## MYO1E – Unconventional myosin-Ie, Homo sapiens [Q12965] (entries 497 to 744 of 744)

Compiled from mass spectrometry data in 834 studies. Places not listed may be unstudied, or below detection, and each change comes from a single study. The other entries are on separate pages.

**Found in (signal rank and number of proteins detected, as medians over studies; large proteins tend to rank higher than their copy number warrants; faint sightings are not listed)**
- NT2-D1 cells: rank 3400 of 5000 (1 study)
- MV4-11 cells: rank 4100 of 7000 (4 studies, 3800 to 4300)
- OCI-AML5 cells: rank 3800 of 5900 (1 study)
- LNCaP cells: rank 3900 of 6300 (5 studies, 1800 to 5100)
- HCT-15 cells: rank 3800 of 5900 (2 studies, 3100 to 4500)
- cerebral organoids: rank 4200 of 6900 (2 studies, 3300 to 5200)
- iPSC-derived myoblasts: rank 3900 of 5700 (1 study)
- iPSC-derived cardiomyocytes: rank 4800 of 8800 (2 studies, 4400 to 5200)
- SH-SY5Y cells: rank 5000 of 9400 (3 studies, 3800 to 6600)
- SEM cells: rank 4700 of 8100 (1 study)
- QBI-293 cells: rank 4400 of 7000 (1 study)
- TEX cells: rank 4300 of 6800 (1 study)
- neural stem cells: rank 4800 of 8400 (2 studies, 3400 to 6200)
- MM1 cells: rank 4100 of 5900 (1 study)
- iPSC-derived cardiac cells: rank 4400 of 6800 (1 study)
- OCI-AML3 cells: rank 4200 of 6000 (1 study)
- hippocampal graft (Homo sapiens with Mus musculus): rank 4800 of 7600 (1 study)
- mobilized peripheral blood CD34+ cells: rank 5300 of 8300 (1 study)
- iPSC-derived neural cells: rank 5400 of 8300 (1 study)
- lymphoma cell lines: rank 5700 of 9100 (1 study)

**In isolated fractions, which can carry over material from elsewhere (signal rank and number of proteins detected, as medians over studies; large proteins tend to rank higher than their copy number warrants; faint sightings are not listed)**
- fibroblasts, cytosol (Homo sapiens with Murine respirovirus): rank 360 of 5900 (1 study)
- fibroblasts, cytosol: rank 410 of 6100 (1 study)
- RPE1 cells, chromatin: rank 480 of 4600 (1 study)
- OVCAR-8 cells, cell surface: rank 280 of 1300 (1 study)
- PNT2 cells, membranes: rank 470 of 3000 (1 study)
- A549 cells, early endosomes (Homo sapiens with Influenza A virus): rank 740 of 7400 (1 study)
- HT-1197 cells, amyloid fraction: rank 360 of 1500 (1 study)
- iPSC-derived astrocytes, extracellular vesicles: rank 590 of 2700 (1 study)
- HIPEC cells, extracellular vesicles: rank 540 of 2200 (1 study)
- HIPEC cells, extracellular vesicles (Homo sapiens with Human betaherpesvirus 5): rank 600 of 2300 (1 study)
- Caco-2 cells, membranes: rank 650 of 2600 (1 study)
- fibroblasts, organelles (Homo sapiens with Murine respirovirus): rank 1100 of 6700 (1 study)
- HEK293T cells, REEP5-positive ER membrane vesicles: rank 810 of 3700 (1 study)
- fibroblasts, organelles: rank 1200 of 6700 (1 study)
- naive pluripotent stem cells, chromatin: rank 1200 of 5600 (1 study)
- spinal cord, synaptoneurosomes: rank 1200 of 5500 (1 study)
- HEK293T cells, extracellular vesicles: rank 1100 of 4200 (1 study)
- amniotic fluid, extracellular vesicles: rank 970 of 3400 (1 study)
- brain white matter, myelin: rank 1200 of 4600 (1 study)
- 16HBE14o- cells, microvesicles: rank 1100 of 3800 (1 study)
- metastatic melanoma tissue, extracellular vesicles: rank 1500 of 6000 (1 study)
- foreskin fibroblasts, cytoplasm: rank 1500 of 5900 (1 study)
- A549 cells, late endosomes (Homo sapiens with Influenza A virus): rank 1600 of 7200 (1 study)
- fibroblasts, nucleus (Homo sapiens with Murine respirovirus): rank 1700 of 6600 (1 study)
- engineered vascular tissue, ECM-enriched extract (guanidine): rank 1900 of 7800 (1 study)
- HEK293T cells, microsomes: rank 1700 of 6400 (1 study)
- IMR-90 cells, insoluble fraction: rank 1900 of 7300 (1 study)
- cerebral cortex, microvessels: rank 1800 of 6100 (1 study)
- fibroblasts, nucleus: rank 1900 of 6600 (1 study)
- glioblastoma cells, mitochondria-associated membranes: rank 2200 of 7500 (1 study)

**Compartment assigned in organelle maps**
- cytosol: NCI-H2009 cells, HEK293 cells, SGBS preadipocytes, THP-1 cells

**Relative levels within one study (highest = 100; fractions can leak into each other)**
- kidney cancer cell lines 100, thyroid cancer cells 91, pleura cancer cell lines 89, biliary tract cancer cell lines 88, down to bone cancer cell lines 21
- HCC1937 cells 100, HCC1954 cells 99, BT-549 cells 68, HCC1569 cells 63, down to LCC2 cells 32
- BT-20 cells 100, HCC1143 cells 77, SUM149PT cells 72, HCC38 cells 50, down to T47D cells 31
- foreskin fibroblasts 100, induced pluripotent stem cells 49, embryoid bodies 25
- SD-1 cells 100, SKM-1 cells 22, OCI-AML5 cells 19, MM1 cells 17, down to ML-2 cells 5
- A375 cells 100, SK-MEL-1 cells 87, RPMI-7951 cells 85, G-361 cells 56, down to SK-MEL-3 cells 32
- TALL-104 cells 100, COG-LL-356h cells 77, CCRF-SB cells 64, NALM-16 cells 43, down to COG-LL-394h cells 1
- COR-L24 cells 100, SU.86.86 cells 75, KYSE-270 cells 60, TT cells 26
- PNT2 cells membranes 100, Caco-2 cells membranes 72
- CAL-33 cells 100, HEK293T cells 20, SK-N-AS cells 6, Jurkat cells 5
- stromal vascular fraction 100, white adipose tissue 76, adipocytes 38
- RPE1 cells 100, HCT116 cells 43, HEK293T cells 30, U2OS cells 23
- PLC/PRF/5 cells 100, HuH-1 cells 42, Hep3B cells 32, Huh7 cells 31, down to SNU-182 cells 8
- SK-MEL-2 cells 100, SK-MEL-147 cells 98, LPS141 cells 70, NCI-H1975 cells 70, down to MCF7 cells 20
- AsPC-1 cells 100, Panc 10.05 cells 84, PANC-1 cells 64, HPAC cells 62, down to MIA PaCa-2 cells 18
- A549 cells 100, GAMG cells 67, HEK293 cells 18, RKO cells 11, down to Jurkat cells 1
- pancreatic stellate cells 100, PANC-1 and stellate cell co-culture 40, PANC-1 cells 32
- SK-OV-3 cells 100, JHOC-5 cells 66, ES-2 cells 44, IGROV1 cells 23, down to OVSAHO cells 8
- NOMO-1 cells 100, MOLM-16 cells 33, K562 cells 4
- fractions of HEK293T cells: REEP5-positive ER membrane vesicles 100, microsomes 60, whole 28
- fractions of HEK293T cells: microsomes 100, SEC61b-positive ER membrane vesicles 52, whole 49

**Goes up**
- human 1BR3-hTERT immortalized fibroblasts | 6 Gy irradiation (48 h) vs untreated, in PBRM1 knockout cells | 1.3x (n=2)
- human 22Rv1 prostate cancer cells | long-term zinc treatment vs untreated | 1.6x (n=3)
- human 22Rv1 prostate cancer cells | PeS-9 (4 µM, 48 h) vs DMSO vehicle | quantified only in PeS-9 48 h (n=3)
- human acute myeloid leukaemia cells | TGS1 knockdown vs control shRNA | 1.6x (n=3)
- human C3A hepatocellular carcinoma cells | 3D culture vs 2D culture | 1.7x (n=3)
- engineered cardiac microtissues from human embryonic stem cell-derived cardiomyocytes and fibroblasts | hESC-macrophage engraftment vs no macrophages, day 3 | 1.6x (n=7)
- differentiated epithelial cells of human colon organoids grown in vitro vs stem cells of human colon organoids grown in vitro | differentiated cells vs stem cells | 1.7x (n=3)
- pan-cytokeratin-positive keratinocytes laser-microdissected from FFPE skin biopsies of people | DRESS vs healthy skin | 1.6x (n=5)
- pan-cytokeratin-positive keratinocytes laser-microdissected from FFPE skin biopsies of people | toxic epidermal necrolysis vs healthy skin | 2.3x (n=5)
- esophageal biopsies from people | active eosinophilic esophagitis vs controls without active disease | 1.6x (n=15)
- patient-derived GNS166 glioma stem cells cultured as adherent neural stem cell cultures | 5 µM FRB44 vs untreated | 1.6x (n=4)
- human HCCLM3 hepatocellular carcinoma cells | TGFB1 (10 ng/mL, 48 h) vs untreated | 1.7x (n=3)
- human HCT116 colorectal cancer cells | BRG1 knockout after 8 months vs early time point | 1.6x (n=2)
- human embryonic stem cell-derived skeletal muscle myotubes (GENEA016 line) differentiated in culture | testosterone, follistatin and myokine cocktail combined vs untreated | 1.5x (n=3)
- human HT29 colorectal cancer cells | PHD2 and GSTP1 double knockout vs control | 1.7x (n=3)
- human iPSC-derived NGN2-induced glial-free excitatory neurons (igNeurons) differentiated from iPSCs | 9 days of differentiation vs undifferentiated iPSCs | 1.6x (n=3)
- infrarenal abdominal aorta tissue from human adults | aneurysm tissue without thrombus vs control aorta | 2x (n=5)
- human iPSC-derived endothelial cells vs human induced pluripotent stem cells | iPSC-derived endothelial cells (day 21) vs undifferentiated iPSCs | 2.6x (n=3)
- human iPSC-derived (KOLF2.1J) neurons differentiated for 21 days | HSV-1 (MOI 1, 5 days) vs mock infection | 1.9x (n=3)
- human jejunal enteroids derived from adult stem cells | basal-out suspension culture vs Matrigel culture, both in differentiation medium for 6 days | 1.5x (n=4)
- human jejunal enteroids derived from adult stem cells | apical-out suspension culture vs Matrigel culture, both in differentiation medium for 6 days | 1.7x (n=4)
- human K029A melanoma cells | pitavastatin (24 h) vs DMSO, in BRAF-inhibitor resistant cells | 1.4x (n=3)
- human K029A melanoma cells | chronic BRAF-inhibitor resistant vs parental, both DMSO-treated | 1.4x (n=3)
- chronically BRAF-inhibitor adapted human K029A melanoma cells | pitavastatin (24 h) vs DMSO, in LacZ-expressing cells | 1.4x (n=3)
- liver tissue from patients with hepatocellular carcinoma | hepatocellular carcinoma tumor vs adjacent non-tumor tissue | 1.5x (n=124)
- human LNCaP cells grown in charcoal-stripped serum medium | 10 nM R1881 vs ethanol vehicle | 1.6x (n=3)
- monocyte-derived myeloid cells from healthy human blood donors vs monocytes from healthy human blood donors | M1 macrophages vs monocytes | 24x (n=3)
- monocyte-derived myeloid cells from healthy human blood donors vs monocytes from healthy human blood donors | M2 macrophages vs monocytes | 24x (n=3)
- human MDA-MB-231 breast cancer cells | NEDD4 siRNA knockdown vs control siRNA | 1.3x (n=3)
- human MDA-MB-231 breast cancer cells | palbociclib (7 days) vs DMSO, in serum-containing medium | 1.3x (n=2)
- human MDA-MB-435 cells | CPYPP (10 µM, 24 h) vs untreated | 3.1x (n=2)
- human OCI-Ly8 diffuse large B cell lymphoma cells | DOT1L inhibitor plus EZH2 inhibitor vs DMSO | 1.6x (n=4)
- human OE33 oesophageal adenocarcinoma cells | radioresistant OE33R vs parental radiosensitive OE33P | 1.7x (n=4)
- pancreatic cells differentiated in vitro from human embryonic stem cell line HUES8 | day 59 duct-like organoids vs day 13 pancreatic progenitors | 1.5x (n=3)
- single human PC3 prostate cancer cells | cisplatin-induced drug-resistant cells vs parental | 1.8x (n=72)
- human RD-ES Ewing sarcoma cells with doxycycline-inducible EWSR1-FLI1 shRNA | doxycycline-induced EWSR1-FLI1 knockdown vs untreated | 2x (n=3)
- human induced pluripotent stem cell-derived retinal pigment epithelium monolayers | 12 h after enzymatic dissociation vs undissociated monolayer | 1.4x (n=3)
- human RPE1 cells arrested in G1 with palbociclib | palbociclib alone (enlarged) vs palbociclib plus Torin1 for 6 days | 1.4x (n=3)
- human RPE1 cells arrested in G1 with palbociclib | enlarged cells vs contact-inhibited cells, both in palbociclib for 6 days | 1.4x (n=3)
- human SEM B-cell acute lymphoblastic leukemia cells carrying an auxin-inducible degron on CTCF | CTCF degradation by IAA (48 h) vs untreated | 1.3x (n=3)
- human SH-SY5Y neuroblastoma cells | differentiation for 10 days vs undifferentiated, wild type | 2.1x (n=3)
- human SK-HEP-1 hepatocellular carcinoma cells | 3D culture vs 2D culture | 1.5x (n=4)
- human SUM159 breast cancer cells | MZ1-resistant vs parental | 2.5x (n=4)
- human SW1222 colorectal cancer cells | hypoxia vs normoxia, both at pH 6.4 | 1.6x (n=3)
- human SW620 colorectal adenocarcinoma cells vs human SW480 colorectal adenocarcinoma cells | SW620 vs SW480 cells | 2x (n=3)
- in vitro stimulated primary human T cells | chronic vs acute stimulation at day 8 | 3.1x (n=3)
- human THP-1 monocytic cells | 40 nM bis-HTE-dd-cGAMP for 18 h vs untreated | 2.1x (n=4)
- PMA-differentiated human THP-1 macrophages | LPS + IFNγ (48 h) vs PBS control | 2.1x (n=4)
- PMA-differentiated human THP-1 macrophages vs human THP-1 cells | PMA-differentiated M0 macrophages vs undifferentiated THP-1 monocytes | 12x (n=3)

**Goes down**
- human 22Rv1 prostate cancer cells vs human RWPE-1 benign prostate epithelial cells | 22Rv1 prostate cancer cells vs benign RWPE-1 cells, both in MEM | 4.7x (n=3)
- human A375 melanoma cells | vemurafenib (24 h) vs untreated | 1.6x (n=3)
- human A549 lung carcinoma cells | PRDX6 knockdown vs control siRNA, both with 4 Gy ionizing radiation | 1.9x (n=3)
- primary human brain astrocytes cultured from healthy cortical tissue | HIV-1 and SARS-CoV-2 co-infection vs mock | 1.5x (n=3)
- primary B cells isolated from human peripheral blood and cultured | EBV infection (2 days) vs uninfected | 1.3x (n=3)
- human bone marrow-derived mesenchymal stromal cells expanded in culture | adipogenic differentiation (14 days) vs undifferentiated | 2.1x (n=5)
- brain microvessels isolated from post-mortem human cortex | development group (neonates and infants) vs children and adults | 2.3x (n=10)
- primary chronic lymphocytic leukemia B cells from peripheral blood of patients, cultured ex vivo | 48 h after BCR stimulation vs before stimulation | 1.6x (n=6)
- 10-week cortical organoids differentiated from human induced pluripotent stem cells vs human induced pluripotent stem cells (UCLiOO017-A-1 line) | cortical organoids (IDMA medium) vs undifferentiated iPSCs | 53x (n=3)
- 10-week cortical organoids differentiated from human induced pluripotent stem cells vs human induced pluripotent stem cells (UCLiOO017-A-1 line) | cortical organoids (BrainPhys medium) vs undifferentiated iPSCs | 49x (n=3)
- CT5-3hTERT cancer-associated fibroblast spheroids | everolimus vs DMSO | 1.5x (n=3)
- human neural stem cells differentiated in culture for 14 days vs human neural stem cells in culture | 14 days of differentiation (PBS) vs undifferentiated | 1.7x (n=3)
- human neocortex-derived neuroepithelial stem cell cultures | 90 days of differentiation vs undifferentiated stem cells | 1.9x (n=3)
- human neocortex-derived neuroepithelial stem cell cultures | 120 days of differentiation vs undifferentiated stem cells | 1.8x (n=2)
- adipocytes differentiated in culture from stromal vascular fraction cells of human subcutaneous adipose tissue | rosiglitazone vs solvent control | 1.8x (n=7)
- embryoid bodies differentiated from human hi12 iPSCs vs human hi12 induced pluripotent stem cells | embryoid bodies vs iPSCs | 2x (n=3)
- laser-microdissected epithelial cells from human fallopian tube lesions and high-grade serous carcinoma | STIL vs FOXJ1-negative epithelium | 1.8x (n=8)
- laser-microdissected epithelial cells from human fallopian tube lesions and high-grade serous carcinoma | invasive carcinoma vs FOXJ1-negative epithelium | 1.7x (n=6)
- human FreeStyle 293-F (HEK293) suspension cells | AAV5 triple transfection (72 h) vs mock transfection | 1.9x (n=3)
- human HFF-1 foreskin fibroblasts | HCMV infection (72 h) vs mock, in ZAP knockout cells | 1.8x (n=4)
- proliferative early-passage human IMR90 lung fibroblasts | DMAG-17 (3 days) vs untreated | 1.8x (n=3)
- induced hepatocytes differentiated from human iPSCs in culture vs human induced pluripotent stem cells | induced hepatocytes vs iPSCs, both control | quantified only in iPSC control (n=5)
- human hiPSC-derived Ngn2-induced neurons vs human hiPSCs | Ngn2-induced neurons (18 days) vs hiPSCs | 3.6x (n=2)
- H9 human embryonic stem cells differentiating into induced neurons by NGN2 induction | day 2 vs day 0 of neuronal differentiation | 1.6x (n=2)
- H9 human embryonic stem cells differentiating into induced neurons by NGN2 induction | day 4 vs day 0 of neuronal differentiation | 2.4x (n=2)
- H9 human embryonic stem cells differentiating into induced neurons by NGN2 induction | day 6 vs day 0 of neuronal differentiation | 2.7x (n=2)
- H9 human embryonic stem cells differentiating into induced neurons by NGN2 induction | day 8 vs day 0 of neuronal differentiation | 2.4x (n=2); this study has 2 more such comparisons
- human iPSC-derived NGN2-induced glial-free excitatory neurons (igNeurons) differentiated from iPSCs | day 40 neurons vs undifferentiated iPSCs | quantified only in iPSC day 0 (n=3)
- human iPSC-derived cells carrying doxycycline-inducible NGN2, cultured feeder-free | day 14 of neuronal induction vs undifferentiated iPSCs | 2.5x (n=3)
- human induced pluripotent stem cells 201B7 vs human dermal fibroblasts HDF1388 in culture | iPSC 201B7 vs parental dermal fibroblasts | 3.2x (n=3)
- human KOLF2.1J iPSCs differentiated into neurons in culture | day 3 of neuronal differentiation vs undifferentiated iPSCs | 2.9x (n=5)
- human KOLF2.1J iPSCs differentiated into neurons in culture | day 7 of neuronal differentiation vs undifferentiated iPSCs | 6x (n=5)
- human KOLF2.1J iPSCs differentiated into neurons in culture | day 10 of neuronal differentiation vs undifferentiated iPSCs | 8.7x (n=5)
- human KOLF2.1J iPSCs differentiated into neurons in culture | day 14 of neuronal differentiation vs undifferentiated iPSCs | 5.2x (n=5)
- human KOLF2.1J iPSCs differentiated into neurons in culture | day 21 of neuronal differentiation vs undifferentiated iPSCs | 7.6x (n=5)
- human NGN3-inducible iPSC-derived neurons (NGN3m line) differentiated in culture | day 1 vs day 0 of doxycycline-induced NGN3 differentiation | 1.8x (n=3)
- human NGN3-inducible iPSC-derived neurons (NGN3m line) differentiated in culture | day 3 vs day 0 of doxycycline-induced NGN3 differentiation | 2.8x (n=3)
- human NGN3-inducible iPSC-derived neurons (NGN3m line) differentiated in culture | day 5 vs day 0 of doxycycline-induced NGN3 differentiation | 2.2x (n=3)
- human Ff-I01 iPSCs differentiated into hepatocyte-like cells in 2D culture | day 7 of differentiation vs day 0 iPSCs | 2.4x (n=3)
- human Ff-I01 iPSCs differentiated into hepatocyte-like cells in 2D culture | day 9 of differentiation vs day 0 iPSCs | 2.6x (n=3)
- human Ff-I01 iPSCs differentiated into hepatocyte-like cells in 2D culture | day 11 of differentiation vs day 0 iPSCs | 2.3x (n=3)
- human Ff-I01 iPSCs differentiated into hepatocyte-like cells in 2D culture | day 13 of differentiation vs day 0 iPSCs | 2.7x (n=3)
- human Ff-I01 iPSCs differentiated into hepatocyte-like cells in 2D culture | day 17 of differentiation vs day 0 iPSCs | 2.1x (n=2)
- human JeKo-1 mantle cell lymphoma cells with CRISPR activation | RNF19B activation vs non-targeting control | 47x (n=3)
- human JeKo-1 mantle cell lymphoma cells with CRISPR activation | RNF19B activation vs non-targeting control, both after CTL019 CAR-T cells | 15x (n=3)
- human K029A melanoma cells | pitavastatin plus GGPP vs pitavastatin alone, in BRAF-inhibitor resistant cells | 1.4x (n=3)
- human KGN granulosa tumor cells | 50 µM forskolin (24 h) vs ethanol solvent control | 1.5x (n=3)
- immortalized human KM155C25 skeletal muscle satellite cells | differentiation day 2 (48 h) vs proliferating myoblasts (day -1) | 1.3x (n=3)
- immortalized human KM155C25 skeletal muscle satellite cells | differentiation day 3 (72 h) vs proliferating myoblasts (day -1) | 1.4x (n=3)
- fresh-frozen tumour tissue from patients with liver or bile duct cancers | hepatocellular carcinoma vs intrahepatic cholangiocarcinoma on normal liver | 2.5x (n=6)
- human LNCaP prostate cancer cells vs human RWPE-1 benign prostate epithelial cells | LNCaP prostate cancer cells vs benign RWPE-1 cells, both in MEM | 4.2x (n=3)
- human MCF-7 breast cancer cells FACS-sorted from 3D spheroids | co-culture with neural progenitor cells vs spheroids alone | 1.4x (n=4)
- human MIA PaCa-2 pancreatic cancer cells | JPH203 vs untreated | 1.4x (n=3)
- primary human monocyte-derived macrophages differentiated in vitro from blood CD14+ monocytes | M2a (M-CSF, then IL-4 and IL-13) vs M1 (GM-CSF, then LPS and IFN-γ) | 2.3x (n=4)
- primary human myotubes differentiated in culture from skeletal muscle myoblasts in serum-free medium | day 10 vs day 1 of differentiation, with IGF1 | 1.8x (n=4)
- human NCI-H1944 lung adenocarcinoma cells | IFN-γ (48 h) vs no IFN-γ, both with PTP4A1 siRNA | 1.4x (n=3)
- human PaTu-8902 pancreatic cancer cells | 5 uM brequinar (24 h) vs DMSO | 1.4x (n=3)
- laser-microdissected cells from formalin-fixed prostate tissue of a patient with signet ring cell carcinoma | signet ring carcinoma cells vs non-cancerous epithelial cells | 1.6x (n=3)
- human SH-SY5Y neuroblastoma cells | differentiated vs undifferentiated, wild type | quantified only in Undiff WT (n=3)
- human pluripotent stem cells differentiating into cerebral organoids | 4 days vs 0 min of differentiation | 1.6x (n=4)
- human pluripotent stem cells differentiating into cerebral organoids | 8 days vs 0 min of differentiation | 1.8x (n=4)

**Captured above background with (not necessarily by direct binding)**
- anti-HA pull-downs from human A549 cells expressing HA-tagged viral proteins | HA-SARS-CoV ORF9b pull-down vs control pull-down | 10x (n=4)
- streptavidin pull-downs of biotinylated proteins from CD9-knockout human A549 lung epithelial cells | CD9-TurboID vs cytosolic TurboID, 60 min biotin | 2.5x (n=3)
- streptavidin pull-downs of biotinylated proteins from CD9-knockout human A549 lung epithelial cells | CD9-TurboID vs cytosolic TurboID, 240 min biotin | 3.9x (n=3)
- streptavidin pull-downs from human cells expressing MyrPalm-BirA* | biotin vs no biotin in MyrPalm-BirA* cells | quantified only in MyrPalm plus biotin (n=4)
- streptavidin pull-downs from human cells expressing MyrPalm-BirA* vs streptavidin pull-downs from human cells expressing BirA* | MyrPalm-BirA* with biotin vs non-targeted BirA* | quantified only in MyrPalm plus biotin (n=3)
- lncRNA RAP-MS pull-downs from human foreskin fibroblasts lytically infected with HCMV Toledo | RNA1.2 sense probe vs antisense probe | quantified only in RNA1.2 sense (n=2)
- lncRNA RAP-MS pull-downs from human foreskin fibroblasts lytically infected with HCMV Toledo | RNA4.9 sense probe vs antisense probe | quantified only in RNA4.9 sense (n=2)
- anti-GFP pull-downs from human HCT116 cells | RPS3A-GFP pull-down vs untagged control | 4.3x (n=3)
- anti-FLAG pull-downs from human HEK293 cells | FLAG-ACAD11 pull-down vs empty vector control pull-down | 2.7x (n=5)
- anti-HA pull-downs from human HEK293 cells | wild-type HA-N-MYC pull-down vs control pull-down | 5.5x (n=2)
- anti-HA pull-downs from human HEK293 cells | P44L HA-N-MYC pull-down vs control pull-down | 3x (n=2)
- streptavidin pull-downs of biotinylated proteins from human Flp-In T-REx HEK293 cells | TurboID-SCAPER pull-down vs untagged cells, both with combretastatin A4 | 3.6x (n=2)
- streptavidin pull-downs of biotinylated proteins from human HEK293 cells expressing split-TurboID constructs | RAB5C-SAMM50 split-TurboID vs SAMM50 C-terminal half alone, both with Twinkle K319E expression | quantified only in RAB5C-SAMM50 split (n=4)
- biotinylated peptide pull-downs from human HEK293T cell lysate | EGFR PRM peptide pull-down vs scrambled peptide pull-down | 2.7x (n=3, technical repeats)
- Strep-Tactin pull-downs from human HEK293T cells | AKAP2 pull-down vs empty vector pull-down | quantified only in AKAP2 bait (n=3)
- anti-AAK1 immunoprecipitates from human hTERT RPE1 cells | anti-AAK1 IP from wild-type vs AAK1 knockout cells | 4.9x (n=4)
- anti-MFN2 immunoprecipitations from human MShef11 embryonic stem cells vs anti-IgG control immunoprecipitations from human MShef11 embryonic stem cells | MFN2 pull-down vs IgG control pull-down, in wild-type cells | 2.3x (n=3)
- immunoprecipitates from human U2OS cells | MCL1 pull-down vs control IgG, in control siRNA cells | quantified only in MCL1 IP, control siRNA (n=3)
- streptavidin pull-downs from human U87MG glioma cells | surface-biotinylated capture vs control capture, normoxia | 11x (n=3)
- streptavidin pull-downs from human U87MG glioma cells | surface-biotinylated capture vs control capture, hypoxia | 10x (n=3)
- streptavidin pull-downs from human U87MG glioma cells | endocytosed biotinylated capture vs control capture, normoxia | 5.4x (n=3)
- streptavidin pull-downs from human U87MG glioma cells | endocytosed biotinylated capture vs control capture, hypoxia | 7.5x (n=3)

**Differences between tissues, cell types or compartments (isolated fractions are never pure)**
- Homo sapiens A549 cells | late vs early endosomes, infected without amphotericin B | 2.6x lower (n=3)
- Homo sapiens | primary adipocytes vs stromal vascular fraction | 2.7x lower (n=7)
- Homo sapiens | blood outgrowth endothelial cells vs umbilical vein endothelial cells, both untreated | 1.7x higher (n=3)
- laser-microdissected epithelial cells from human fallopian tube lesions and high-grade serous carcinoma | FOXJ1-positive vs FOXJ1-negative epithelium | 1.6x higher (n=25)
- laser-capture microdissected formalin-fixed lung tissue from humans | fibroblastic foci vs IPF alveoli | 3.1x higher (n=12)
- Homo sapiens | fibroblasts vs iPSCs | 2x higher (n=3)
- Homo sapiens | immortalized HCMEC/D3 cells vs primary HBMVEC | 1.6x lower (n=3)
- human HEK293T cells expressing cleavable epitope-tagged REEP5 | microsomes vs cell lysate | 1.8x higher (n=3)
- human HEK293T cells expressing cleavable epitope-tagged SEC61b | microsomes vs cell lysate | 2x higher (n=3)
- Homo sapiens | HepG2 cells vs PH5CH hepatocytes | 1.5x lower (n=3)
- Homo sapiens | HUVECs vs iPSCs | 2.6x higher (n=3)
- Homo sapiens | RKO cells vs iPSCs | 1.5x lower (n=3)
- Homo sapiens cell surface | RS4;11 B-ALL cells vs EBV B lymphoblastoid cells | quantified only in EBV B cells (n=3)
- human SW620 colorectal cancer cells | small extracellular vesicles vs cell lysate | 6.7x higher (n=3)
- human SW620 colorectal cancer cells | large extracellular vesicles vs cell lysate | 4.9x higher (n=3)
- human SW620 colorectal cancer cells | small membrane-bound remnants vs cell lysate | 2.4x higher (n=3)
- Homo sapiens trophectoderm stem cells | extracellular vesicles vs whole cell lysate | 1.6x higher (n=6)

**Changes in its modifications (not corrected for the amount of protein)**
- K694 GlyGly(K) remnant of ubiquitin and ISG15 conjugation (Q12965): lipid droplets isolated from oleic acid-treated, Mycobacterium tuberculosis-infected human THP-1 macrophages | ISG15 knockdown vs control | 2.1x lower (n=3)
- K729 GlyGly(K) remnant of ubiquitin and ISG15 conjugation (Q12965): lipid droplets isolated from oleic acid-treated, Mycobacterium tuberculosis-infected human THP-1 macrophages | ISG15 knockdown vs control | quantified only in Control (n=3)
- S1002 phosphorylation (Q12965): human ACHN kidney cancer cells with RICTOR shRNA vs human ACHN kidney cancer cells with scrambled shRNA | RICTOR shRNA vs scrambled shRNA, both not irradiated | 28x higher (n=4)
- S1002 phosphorylation (Q12965): human RPE1 epithelial cells | DYRK1B-SFB overexpression (doxycycline, 36 h) vs DYRK1B control line | 2.4x higher (n=2)
- S1005 phosphorylation (Q12965): human A549 cells | HBSS starvation (1 h) vs fed DMEM | 2x higher (n=6)
- S1005 phosphorylation (Q12965): human HaCaT cells | 10% serum (10 min) vs untreated | 19x higher (n=4)
- S1005 phosphorylation (Q12965): human ML-1 cells | 10% serum (10 min) vs untreated | 75x higher (n=4)
- S1009 phosphorylation (Q12965): human BL-2 Burkitt lymphoma cells | 30 min anti-IgM stimulation vs unstimulated, both with DMSO solvent | 1.4x higher (n=2)
- S1009 phosphorylation (Q12965): human BT-474 cells | 10% serum (10 min) vs untreated | 2.3x higher (n=4)
- S1009 phosphorylation (Q12965): human DLD-1 cells | 10% serum (10 min) vs untreated | 2.7x higher (n=4)
- S1009 phosphorylation (Q12965): human HepG2 cells | 10% serum (10 min) vs untreated | 120x higher (n=4)
- S1009 phosphorylation (Q12965): human PANC-1 pancreatic carcinoma cells | vvDD-IL2 vaccinia virus infection vs mock | 1.3x higher (n=4)
- S736 phosphorylation (Q12965): human pluripotent stem cells differentiating into cerebral organoids | 4 days vs 0 min of differentiation | 2.3x lower (n=4)
- S736 phosphorylation (Q12965): human pluripotent stem cells differentiating into cerebral organoids | 8 days vs 0 min of differentiation | 2.2x lower (n=4)
- S942 phosphorylation (Q12965): human PANC-1 pancreatic carcinoma cells | vvDD-IL2 vaccinia virus infection vs mock | 1.4x higher (n=4)
- S980 phosphorylation (Q12965): human BT-474 cells | 10% serum (10 min) vs untreated | 3.1x lower (n=4)
- S980 phosphorylation (Q12965): human MIA PaCa-2 cells | 10% serum (10 min) vs untreated | 2.1x lower (n=4)
- S980 phosphorylation (Q12965): human PANC-1 pancreatic carcinoma cells | vvDD-IL2 vaccinia virus infection vs mock | 1.3x higher (n=4)
- S980 phosphorylation (Q12965): human retinal pigment epithelial cells | okadaic acid vs untreated | 1.4x higher (n=3)
- Y7 tyrosine phosphorylation (Q12965): human TMD8 B-cell lymphoma cells expressing analog-sensitive CSK-T266G | 3-IB-PP1 (120 min) vs DMSO | 1.8x lower (n=2)
- Y9 phosphotyrosine (Q12965): human TMD8 lymphoma cells expressing BTK | pirtobrutinib vs DMSO in BTK L528W cells | 1.3x higher (n=3)
- Y941 phosphorylation (Q12965): human ML-1 cells | 10% serum (10 min) vs untreated | 8.4x higher (n=4)
- Y950 phosphotyrosine (Q12965): human TMD8 lymphoma cells expressing BTK | BTK L528W vs wild-type BTK, both DMSO-treated | 2x lower (n=2)
- Y971 phosphotyrosine (Q12965): human TMD8 lymphoma cells expressing BTK | pirtobrutinib vs DMSO in BTK L528W cells | 1.7x lower (n=3)
- Y989 phosphorylation (Q12965): human BL-2 Burkitt lymphoma cells | 30 min anti-IgM stimulation vs unstimulated, both with DMSO solvent | 1.3x higher (n=2)
- Y989 phosphorylation (Q12965): human SW620 colorectal carcinoma cells | regorafenib, selumetinib, vemurafenib and GDC-0994 combination vs vehicle | 1.6x lower (n=2)